## ydjN (Uncharacterized symporter YdjN) in Escherichia coli [A0A0H2VA16]

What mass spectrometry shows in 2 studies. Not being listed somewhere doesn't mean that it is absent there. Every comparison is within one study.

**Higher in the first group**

- engineered formatotrophic Escherichia coli K4 strains carrying the mevalonate pathway plasmid | evolved K4Me1 vs K4e parental strain, during mevalonate production | 1.6× (n=4)
- engineered formatotrophic Escherichia coli K4 strains carrying the mevalonate pathway plasmid | evolved K4Me2 vs K4e parental strain, during mevalonate production | 2× (n=4)

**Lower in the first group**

- uropathogenic Escherichia coli CFT073 cells grown in MOPS glucose minimal medium | fur deletion vs wild type, anaerobic growth | 3.3× (n=3)
- uropathogenic Escherichia coli CFT073 cells grown in MOPS glucose minimal medium | fur ryhB double deletion vs wild type, anaerobic growth | 4.5× (n=3)
- uropathogenic Escherichia coli CFT073 cells grown in MOPS glucose minimal medium | fur ryhB double deletion vs wild type, aerobic growth | 3.3× (n=3)
- engineered formatotrophic Escherichia coli K4 strains | evolved K4Me1 vs K4e parental strain | 1.8× (n=3)
- engineered formatotrophic Escherichia coli K4 strains | evolved K4Me2 vs K4e parental strain | 1.6× (n=3)